Title: Mus musculus Myogenesis-regulating glycosidase (Myorg) [Q69ZQ1]

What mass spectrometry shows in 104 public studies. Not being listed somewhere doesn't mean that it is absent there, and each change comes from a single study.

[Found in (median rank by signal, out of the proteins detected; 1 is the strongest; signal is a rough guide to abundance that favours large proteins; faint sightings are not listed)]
* astrocytes [rank 1200 of 6200 (1 study)]
* large intestine [rank 1500 of 7300 (1 study)]
* triceps brachii muscle [rank 1000 of 2000 (1 study)]
* kidney tubules [rank 1900 of 6100 (2 studies, 1800 to 1900)]
* skeletal muscle [rank 1600 of 3700 (10 studies, middle half 1300 to 2000)]
* diaphragm [rank 2100 of 6100 (1 study)]
* gonadal adipose tissue [rank 2200 of 6400 (1 study)]
* rectus femoris muscle [rank 1500 of 2700 (1 study)]
* skeletal muscle fibers [rank 1300 of 1800 (1 study)]
* gastrocnemius muscle [rank 1700 of 3400 (5 studies, 1100 to 1900)]
* tibialis anterior muscle [rank 1400 of 2000 (3 studies, 1100 to 1600)]
* quadriceps muscle [rank 1900 of 3100 (3 studies, 1200 to 2100)]
* muscle [rank 2200 of 3500 (2 studies, 2100 to 2300)]
* cortical astrocytes [rank 3300 of 6500 (1 study)]
* stomach [rank 3600 of 7700 (2 studies, 1400 to 5800)]
* subcutaneous white adipose tissue [rank 3200 of 6100 (3 studies, 2500 to 5100)]
* spinal cord stem cell cultures [rank 2900 of 4900 (1 study)]
* striatum [rank 3900 of 8300 (2 studies, 3700 to 4200)]
* cerebral cortex [rank 3900 of 7800 (2 studies, 3700 to 4000)]
* jejunum [rank 3900 of 7600 (2 studies, 2800 to 5000)]
* soleus muscle [rank 3200 of 5000 (3 studies, 2900 to 3300)]
* cerebellum [rank 3600 of 6200 (2 studies, 3000 to 4200)]
* cortex [rank 3700 of 6700 (1 study)]
* colon epithelial cells [rank 4200 of 7700 (1 study)]
* liver [rank 3800 of 6200 (25 studies, middle half 3000 to 4000)]
* thalamus [rank 4500 of 8800 (1 study)]
* brown adipose tissue [rank 3500 of 5300 (1 study)]
* kidney glomerulus [rank 4600 of 8800 (1 study)]
* forebrain [rank 4400 of 7600 (1 study)]
* lung [rank 4600 of 8300 (2 studies, 2900 to 6400)]
* embryonic stem cells [rank 4300 of 7000 (2 studies, 3000 to 5600)]
* hippocampus [rank 4500 of 7300 (7 studies, 3700 to 5100)]
* fibroblasts [rank 4700 of 7900 (1 study)]
* hypothalamus [rank 4400 of 7100 (3 studies, 3000 to 4900)]
* subcutaneous adipose tissue [rank 5000 of 8700 (1 study)]
* brain [rank 4700 of 7500 (11 studies, middle half 3700 to 5300)]
* epididymal white adipose tissue [rank 4400 of 6700 (2 studies, 4200 to 4700)]
* kidney [rank 4800 of 7400 (7 studies, 1400 to 6000)]
* dorsal root ganglion [rank 5300 of 8800 (2 studies, 5100 to 5600)]
* hippocampal neurons [rank 4900 of 7300 (2 studies, 4400 to 5400)]
* colon [rank 5600 of 9400 (2 studies, 4400 to 6800)]
* gonadal white adipocytes [rank 5000 of 7600 (1 study)]
* hepatoma cells [rank 5400 of 8600 (1 study)]
* visceral adipose tissue [rank 5400 of 8700 (1 study)]

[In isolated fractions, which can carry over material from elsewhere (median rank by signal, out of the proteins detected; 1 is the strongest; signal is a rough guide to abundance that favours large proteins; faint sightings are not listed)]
* embryonic stem cells, cell surface [rank 200 of 1000 (1 study)]
* gastrocnemius muscle, soluble fraction [rank 1200 of 4300 (1 study)]

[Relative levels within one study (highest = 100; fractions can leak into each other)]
* heart 100, skeletal muscle 49, brain 34, kidney 33, down to lung 9
* dorsal spinal cord 100, dorsal root ganglion 55, sciatic nerve 20

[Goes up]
* day 3 vs day 0 of reprogramming, wild-type — mouse embryonic fibroblasts and early iPSC colonies during reprogramming with Yamanaka factors — 1.8× (n=3)
* day 3 vs day 0 of reprogramming, CYLD-deficient — mouse embryonic fibroblasts and early iPSC colonies during reprogramming with Yamanaka factors — 3.2× (n=3)
* late 2-cell embryo vs late 1-cell embryo — mouse oocytes and preimplantation embryos — quantified only in late 2-cell (n=3)
* NPLC0393 vs no NPLC0393, both with CCl4 — liver of male C57BL/6 mice — 1.4× (n=3)
* IL-4 vs untreated — cultured primary mouse mast cells — quantified only in IL-4 (n=4)
* IgE and IL-4 vs untreated — cultured primary mouse mast cells — quantified only in IgE + IL-4 (n=4)
* IL-4 and IL-33 vs untreated — cultured primary mouse mast cells — quantified only in IL-4 + IL-33 (n=4)
* IgE, IL-4 and IL-33 vs untreated — cultured primary mouse mast cells — quantified only in IgE + IL-4 + IL-33 (n=4)
* tirapazamine-resistant subline (kept in 5 µM tirapazamine) vs parental line — mouse MH22a hepatoma cells — 1.5× (n=3)

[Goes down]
* wild-type C. rodentium-attached cells (6 dpi) vs uninfected — EpCAM+ colonic epithelial cells sorted from distal colon of C57BL/6 mice — 1.7× (n=3)
* COX10 knockout vs wild type — gastrocnemius muscle of adult male mice — 4× (n=3)
* DEN-induced tumor vs saline-treated liver — mitochondria isolated from liver of adult C3H/HeJ mice — 2.9× (n=8)
* DEN-induced tumor vs nontumor tissue of DEN-treated mice — mitochondria isolated from liver of adult C3H/HeJ mice — 2.7× (n=9)
* CCl4 vs olive oil control — liver of male C57BL/6 mice — 1.4× (n=3)
* liver-specific Lonp1 knockout vs wild type — liver of mice — 2.1× (n=3)
* p300/CBP double knockout (day 5) vs wild type — tibialis anterior skeletal muscle of adult mice — 1.3× (n=3)
* imiquimod with vehicle gel vs vehicle gel only — back skin of adult mice — 1.6× (n=6)

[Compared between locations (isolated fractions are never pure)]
* GFP-positive interneurons vs GFP-negative cells, both sham — Mus musculus — 2.1× higher (n=6)
* dorsal spinal cord vs dorsal root ganglia — Mus musculus — 1.9× higher (n=6)